# Ubiquitin carboxyl-terminal hydrolase (UCHL1) in Felis catus

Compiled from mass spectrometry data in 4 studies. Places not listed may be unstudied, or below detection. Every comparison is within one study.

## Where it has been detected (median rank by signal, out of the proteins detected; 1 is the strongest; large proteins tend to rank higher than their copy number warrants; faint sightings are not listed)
- oocytes [#5 of 3200 (1 study)]
- brain [#37 of 1300 (1 study)]
- renal medulla [#490 of 2400 (1 study)]
- renal cortex [#1000 of 2600 (1 study)]
- skeletal muscle [#1100 of 2100 (1 study)]